Title: Homo sapiens EEF2K (Eukaryotic elongation factor 2 kinase) [O00418] (entries 1 to 242 of 484)

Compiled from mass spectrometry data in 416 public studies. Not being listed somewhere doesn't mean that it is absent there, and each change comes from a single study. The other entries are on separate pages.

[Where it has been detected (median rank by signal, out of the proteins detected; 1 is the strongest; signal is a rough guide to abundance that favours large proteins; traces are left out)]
- pancreatic stellate cells; no. 870 of 4200 (1 study)
- pancreatic duct-like organoids; no. 1100 of 3900 (1 study)
- TEX cells; no. 1700 of 6800 (1 study)
- giant cell tumor of bone cells; no. 1800 of 7000 (1 study)
- osteoblasts; no. 2000 of 7100 (1 study)
- bone marrow mesenchymal stem cells; no. 2000 of 7100 (1 study)
- Caco-2 cells; no. 1800 of 5500 (2 studies, 1000 to 2500)
- foreskin fibroblasts; no. 2000 of 7200 (1 study)
- SEM cells; no. 2200 of 8100 (1 study)
- KM12L4a cells; no. 1800 of 5600 (1 study)
- NCI-H1568 cells; no. 2100 of 7200 (1 study)
- dermal microvascular endothelial cells; no. 2000 of 6500 (1 study)
- NALM-6 cells; no. 2300 of 8100 (1 study)
- osteosarcoma cells; no. 2300 of 7100 (1 study)
- MUTZ-3 cells; no. 1800 of 4200 (1 study)
- endothelial colony forming cells; no. 2500 of 8300 (1 study)
- 92-1 cells; no. 1500 of 2900 (1 study)
- Hs 578T cells; no. 2100 of 5500 (1 study)
- RPMI-8226 cells; no. 2300 of 6200 (2 studies, 1500 to 3100)
- BT-549 cells; no. 2400 of 7000 (3 studies)
- AsPC-1 cells; no. 2100 of 5300 (2 studies, 2100 to 2200)
- SK-MEL-28 cells; no. 3000 of 11000 (1 study)
- A549-ACE2 cells; no. 2300 of 6300 (1 study)
- SK-BR-3 cells; no. 2200 of 5700 (2 studies, 1800 to 2600)
- LS180 cells; no. 3100 of 11000 (1 study)
- A-498 cells; no. 2600 of 7400 (1 study)
- BE(2)-C cells; no. 2300 of 5400 (2 studies, 290 to 4300)
- mesenchymal stem cells; no. 2600 of 6900 (2 studies, 2400 to 2800)
- HFFF-TERT fibroblasts (Homo sapiens with human cytomegalovirus); no. 2400 of 5800 (1 study)
- HCCLM3 cells; no. 2400 of 5800 (1 study)
- HT-1080 cells; no. 2900 of 8500 (2 studies, 2200 to 3600)
- H460 cells; no. 2500 of 6500 (1 study)
- PSN1 cells; no. 3000 of 8900 (1 study)
- pleura; no. 2400 of 5500 (1 study)
- skin fibroblasts; no. 2400 of 5700 (3 studies, 1400 to 3100)
- A673 cells; no. 2500 of 5900 (2 studies, 1500 to 3500)
- tear fluid; no. 1900 of 3200 (2 studies, 1800 to 2000)
- A549-ACE2 cells (Homo sapiens with Severe acute respiratory syndrome coronavirus 2); no. 2600 of 6300 (1 study)
- 1321N1 cells; no. 3500 of 11000 (1 study)
- VL-17A cells; no. 2700 of 6100 (1 study)
- GSC456 glioblastoma stem cells; no. 2900 of 7000 (1 study)
- MEG-01 cells; no. 3000 of 7400 (1 study)
- skeletal muscle; no. 2400 of 4700 (3 studies, 1800 to 2500)
- MEL202 R625G-DEG cells; no. 3100 of 7900 (1 study)
- OECM-1 cells; no. 2900 of 6700 (1 study)
- fibroblasts (Homo sapiens with Murine respirovirus); no. 3000 of 7300 (1 study)
- T2 cells; no. 2400 of 4700 (1 study)
- fibroblasts; no. 3000 of 7300 (1 study)
- KBM-7 cells; no. 3100 of 7500 (1 study)
- cancer cell lines; no. 3000 of 6900 (2 studies, 2700 to 3300)
- HaCaT cells; no. 3000 of 7100 (4 studies, 1900 to 3800)
- peripheral blood AML blasts; no. 2700 of 5500 (1 study)
- dermal fibroblasts; no. 3100 of 7100 (2 studies, 2800 to 3400)
- hematopoietic stem cells; no. 2100 of 3500 (1 study)
- HL-60 cells; no. 2700 of 5700 (3 studies, 2600 to 3500)
- T47D cells; no. 2800 of 5800 (2 studies, 2500 to 3000)
- cancer-associated fibroblasts; no. 3000 of 6700 (2 studies, 2800 to 3200)
- MD55A3 cells; no. 3200 of 7700 (1 study)
- KM12 cells; no. 2400 of 4300 (1 study)
- choroid plexus organoids; no. 3000 of 6300 (1 study)
- brain microvascular endothelial cells; no. 2700 of 5100 (4 studies, 2400 to 4900)
- skin-derived mast cells; no. 2400 of 4100 (1 study)
- hTERT RPE-1 cells; no. 3400 of 7800 (2 studies, 2900 to 3900)
- SK-N-BE(2) cells; no. 3100 of 6600 (2 studies, 2800 to 3400)
- A549 cells; no. 3300 of 7500 (14 studies, middle half 3000 to 4700)
- HaCaT cells (Homo sapiens with Human alphaherpesvirus 1); no. 2900 of 5800 (1 study)
- HepG2 cells; no. 3300 of 7400 (14 studies, middle half 3000 to 3400)
- RKO cells; no. 3300 of 7300 (3 studies, 3300 to 4200)
- SUM159PT cells; no. 3100 of 6400 (3 studies, 3000 to 3300)
- synovial membrane; no. 3300 of 7000 (1 study)
- K562 cells; no. 3100 of 6200 (20 studies, middle half 2400 to 3700)
- A549 cells (Homo sapiens with Simian adenovirus Y25 with Severe acute respiratory syndrome coronavirus 2); no. 3200 of 6400 (1 study)
- RCC4 cells; no. 3200 of 6300 (1 study)
- gastric cancer cell lines; no. 3400 of 7500 (1 study)
- embryonic stem cells; no. 3800 of 9300 (2 studies, 3600 to 4000)
- A431 cells; no. 3500 of 7900 (1 study)
- Kasumi-1 cells; no. 2900 of 5200 (2 studies, 2200 to 3600)
- HFFF-TERT fibroblasts; no. 3300 of 6900 (2 studies, 2900 to 3700)
- mesangial cells; no. 3300 of 6800 (1 study)
- Panc 10.05 cells; no. 3000 of 5500 (1 study)
- RC-K8 cells; no. 3600 of 7800 (1 study)
- THP-1 cells; no. 3100 of 5900 (12 studies, middle half 2600 to 3700)
- coronary artery endothelial cells; no. 2800 of 4800 (2 studies, 2400 to 3200)
- SaOS-2 cells; no. 3400 of 7000 (1 study)
- RS4;11 cells; no. 3100 of 5800 (1 study)
- colorectal cancer organoids; no. 3200 of 6200 (1 study)
- skin; no. 3000 of 5200 (3 studies, 2500 to 3500)
- WM239A cells; no. 3500 of 7200 (1 study)
- iPSC-derived macrophages; no. 3500 of 7200 (2 studies, 2900 to 4200)
- induced pluripotent stem cells; no. 3700 of 7900 (10 studies, middle half 2800 to 4500)
- ARPE-19 cells; no. 3800 of 8300 (1 study)
- SNU-C5 cells (Homo sapiens with Escherichia coli); no. 4000 of 9100 (1 study)
- endothelial cells; no. 2800 of 4300 (1 study)
- MFM223 and MDA-MB-231 cells; no. 3500 of 6900 (1 study)
- JeKo-1 cells; no. 3100 of 5500 (1 study)
- MCF7 and T47D cells; no. 3600 of 7400 (1 study)
- ML-2 cells; no. 3200 of 5800 (1 study)
- OCI-AML5 cells; no. 3200 of 5900 (1 study)
- A375 cells; no. 3800 of 8100 (3 studies, 2800 to 4400)
- pancreas; no. 3100 of 5400 (2 studies, 2500 to 3700)
- LS1034 cells; no. 3800 of 7900 (1 study)
- MCF-7 cells; no. 3500 of 6900 (17 studies, middle half 2600 to 3900)
- SNU-C5 cells; no. 3800 of 8000 (1 study)
- SK-MEL-147 cells; no. 3800 of 8000 (1 study)
- NCI-H2030 cells; no. 3400 of 6200 (1 study)
- Calu-3 cells (Homo sapiens with Severe acute respiratory syndrome coronavirus 2); no. 3700 of 7500 (2 studies, 3200 to 4200)
- A549 cells (Homo sapiens with Influenza A virus); no. 4000 of 8600 (1 study)
- 22Rv1 cells; no. 3500 of 6700 (3 studies, 2000 to 4200)
- SET-2 cells; no. 3300 of 5900 (1 study)
- SW1990 cells; no. 3600 of 7000 (1 study)
- metastatic pancreatic ductal adenocarcinoma tumor; no. 3600 of 7000 (1 study)
- HFFF-TERT fibroblasts (Homo sapiens with Vaccinia virus); no. 3600 of 6900 (2 studies, 3300 to 3900)
- OCI-AML2 cells; no. 3100 of 5200 (2 studies, 2900 to 3400)
- HAP1 cells; no. 3700 of 7100 (10 studies, middle half 3100 to 4100)
- U937 cells; no. 3300 of 5800 (5 studies, 2300 to 3600)
- BT40 cells; no. 3000 of 4600 (1 study)
- kidney tubular epithelial cells; no. 4200 of 9200 (1 study)
- MelJuSo cells; no. 3600 of 6700 (1 study)
- embryoid bodies; no. 3700 of 7200 (1 study)
- Ramos cells; no. 3600 of 6700 (2 studies, 3200 to 4000)
- MV4-11 cells; no. 3700 of 7000 (4 studies, 2600 to 4400)
- lentoid bodies; no. 4100 of 8700 (1 study)
- Merkel cell carcinoma xenograft tumor (Homo sapiens with Mus musculus); no. 4600 of 11000 (1 study)
- EOL-1 cells; no. 3400 of 5900 (1 study)
- KG-1 cells; no. 3500 of 6000 (1 study)
- placenta barrier model; no. 3700 of 7000 (1 study)
- MDA-MB-468 cells; no. 4600 of 11000 (1 study)
- SD-1 cells; no. 3400 of 5700 (1 study)
- SIG-M5 cells; no. 3400 of 5800 (1 study)
- tonsil; no. 3200 of 5000 (1 study)
- MOLM-13 cells; no. 3900 of 7600 (2 studies, 3300 to 4600)
- iPSC-derived astrocytes (Homo sapiens with JC polyomavirus); no. 3900 of 7600 (1 study)
- Ishikawa cells; no. 3700 of 6800 (1 study)
- prostate cancer cells; no. 4100 of 8400 (2 studies, 3500 to 4700)
- MDA-MB-231 cells; no. 4100 of 8200 (6 studies, 2500 to 5400)
- lymphoma cell lines; no. 4300 of 9100 (1 study)
- BLM cells; no. 4000 of 7700 (1 study)
- BT-474 cells; no. 3500 of 5800 (4 studies, 1800 to 6000)
- HEK293 cells; no. 4000 of 7700 (15 studies, middle half 3600 to 4500)
- umbilical vein endothelial cells; no. 3600 of 6200 (2 studies, 3400 to 3700)
- liver sinusoidal endothelial cells; no. 3700 of 6800 (1 study)
- ME-1 cells; no. 3400 of 5800 (1 study)
- D283 Med cells; no. 4400 of 9600 (1 study)
- HEK293T cells; no. 3900 of 7400 (10 studies, middle half 3200 to 5000)
- SH-SY5Y cells; no. 4400 of 9400 (4 studies, 3500 to 6100)
- Caco-2 cells (Homo sapiens with Severe acute respiratory syndrome coronavirus 2); no. 3300 of 5200 (1 study)
- tumor pericytes; no. 3400 of 5600 (1 study)
- Huh7 cells (Homo sapiens with MERS coronavirus); no. 3800 of 6900 (1 study)
- HepAD38 cells; no. 3000 of 4400 (1 study)
- HCT116 cells; no. 3800 of 6700 (9 studies, middle half 3500 to 4300)
- HT-29 cells; no. 4200 of 8300 (4 studies, 3400 to 5400)
- aortic endothelial cells; no. 4300 of 8600 (1 study)
- KG-1a cells; no. 3600 of 6000 (1 study)
- CD4+ CAR-T cells; no. 3300 of 5100 (1 study)
- PLB-985 cells; no. 3600 of 5900 (1 study)
- HUVEC; no. 4000 of 7500 (4 studies, 2600 to 4500)
- pericytes (Homo sapiens with Severe acute respiratory syndrome coronavirus 2); no. 3800 of 6500 (1 study)
- pancreatic cancer cells; no. 3900 of 7000 (2 studies, 3600 to 4300)
- HFFF-TERT fibroblasts (Homo sapiens with Human betaherpesvirus 5); no. 3900 of 7000 (2 studies, 3200 to 4700)
- pericytes (Homo sapiens with Human immunodeficiency virus 1 with Severe acute respiratory syndrome coronavirus 2); no. 3800 of 6500 (1 study)
- OCI-Ly1 cells; no. 4200 of 7900 (1 study)
- colon cancer cells; no. 3700 of 6100 (1 study)
- MIA PaCa-2 cells; no. 3900 of 7000 (3 studies, 3900 to 4500)
- trophectoderm-like cells; no. 4400 of 8600 (1 study)
- DAOY cells; no. 4000 of 7000 (1 study)
- brain endothelial cells; no. 4400 of 8500 (1 study)
- MDA-MB-231-LM2 cells; no. 3600 of 5600 (1 study)
- glioblastoma cells; no. 4400 of 8700 (2 studies, 2400 to 6500)
- MM6 cells; no. 3700 of 5900 (1 study)
- HEL cells; no. 3500 of 5500 (1 study)
- A549-hACE2 cells; no. 3900 of 6700 (1 study)
- OE33 cells; no. 3500 of 5500 (1 study)
- MM.1S cells; no. 4000 of 6900 (4 studies, 2700 to 4000)
- SK-OV-3 cells; no. 3300 of 4800 (1 study)
- renal proximal tubular epithelial cells (Homo sapiens with BK polyomavirus); no. 4200 of 7500 (1 study)
- SKM-1 cells; no. 3700 of 6000 (1 study)
- pericytes; no. 3900 of 6500 (1 study)
- 2-cell embryo; no. 3800 of 6100 (1 study)
- KM12C cells; no. 4000 of 6800 (1 study)
- bone marrow plasma cells; no. 3700 of 5900 (1 study)
- vertebra bone marrow; no. 3600 of 5400 (1 study)
- BT-20 cells; no. 4400 of 8100 (1 study)
- monocyte-derived macrophages; no. 3700 of 5700 (2 studies, 3400 to 4000)
- exocrine pancreas; no. 4000 of 6700 (1 study)
- HEL92.1.7 cells; no. 3800 of 5800 (1 study)
- NCI-H1975 cells; no. 4400 of 7900 (1 study)
- JJN-3 cells; no. 4500 of 8400 (1 study)
- lung endothelial cells; no. 4600 of 8500 (1 study)
- SK-N-BE(2) cells (Homo sapiens with Human alphaherpesvirus 3); no. 3700 of 5600 (1 study)
- A549-hACE2 cells (Homo sapiens with Severe acute respiratory syndrome coronavirus 2); no. 4100 of 6700 (1 study)
- K029A cells; no. 4000 of 6600 (1 study)
- NCI-H929 cells; no. 4600 of 8500 (1 study)
- MCF10A cells; no. 4000 of 6500 (2 studies, 3800 to 4200)
- urothelial cells; no. 4300 of 7500 (1 study)
- peripheral blood leukemia cells; no. 3700 of 5500 (1 study)
- urothelial cells (Homo sapiens with BK polyomavirus); no. 4300 of 7500 (1 study)
- PL-21 cells; no. 3800 of 5700 (1 study)
- renal proximal tubular epithelial cells; no. 4400 of 7500 (1 study)
- A2780 cells; no. 4300 of 7300 (1 study)
- 1BR3-hTERT cells; no. 4400 of 7400 (1 study)
- U1 cells (Homo sapiens with Human immunodeficiency virus 1); no. 4100 of 6400 (1 study)
- SW620 cells; no. 4500 of 7900 (1 study)
- CD34+ hematopoietic stem/progenitor cells; no. 4300 of 7000 (1 study)
- synovial fibroblasts; no. 3900 of 6000 (1 study)
- U2OS cells; no. 4500 of 7600 (3 studies, 3800 to 6300)
- Huh7 cells; no. 4500 of 7700 (6 studies, 2800 to 5300)
- Jurkat cells; no. 4500 of 7500 (7 studies, 2500 to 5100)
- LX-2 cells; no. 4400 of 7300 (2 studies, 4300 to 4500)
- Ewing sarcoma cells; no. 4400 of 7300 (1 study)
- HMy2.C1R cells; no. 4600 of 7700 (1 study)
- breast; no. 4400 of 7300 (1 study)
- SKOV3-IP1 cells; no. 4100 of 6300 (1 study)
- BJ-5ta cells; no. 4200 of 6400 (1 study)
- UT-7 cells; no. 4000 of 5900 (1 study)
- Mono-Mac-6 cells; no. 4100 of 6000 (1 study)
- HFFF2 cells; no. 4300 of 6700 (1 study)
- transplanted colon organoids; no. 4300 of 6700 (1 study)
- microglia; no. 4500 of 7200 (1 study)
- melanoma; no. 4500 of 7400 (2 studies, 4200 to 4800)
- cultured cancer cells; no. 4800 of 8300 (1 study)
- MRC-5 cells; no. 4100 of 5900 (1 study)
- LNCaP AI cells; no. 4300 of 6700 (1 study)
- MRC-5 cells (Homo sapiens with Simian adenovirus Y25 with Severe acute respiratory syndrome coronavirus 2); no. 4100 of 5900 (1 study)
- OCI-AML3 cells; no. 4100 of 6000 (1 study)
- SK-MEL-2 cells; no. 4300 of 6600 (1 study)
- AML cells; no. 4300 of 6600 (1 study)
- esophagus; no. 4100 of 6000 (1 study)
- DLD-1 cells; no. 5100 of 8900 (3 studies, 4000 to 5200)
- VCaP cells; no. 4500 of 7100 (1 study)
- TIG-3 cells; no. 4400 of 6700 (1 study)
- SW480 cells; no. 4800 of 7900 (3 studies, 2600 to 5600)
- cultured breast cell line; no. 4500 of 6900 (1 study)
- liver endothelial cells; no. 5000 of 8400 (1 study)
- LPS141 cells; no. 4900 of 8200 (1 study)
- SW1463 cells; no. 5000 of 8600 (1 study)
- cervical squamous cell carcinoma cells; no. 4300 of 6300 (1 study)
- KM12SM cells; no. 4400 of 6700 (1 study)
- HEK293 Flp-In cells; no. 5000 of 8400 (1 study)
- colon goblet cells; no. 4500 of 6800 (1 study)
- GAMG cells; no. 4400 of 6600 (1 study)
- head and neck squamous cell carcinoma tumor; no. 5300 of 9200 (1 study)
- lung; no. 5400 of 9800 (2 studies, 5400 to 5500)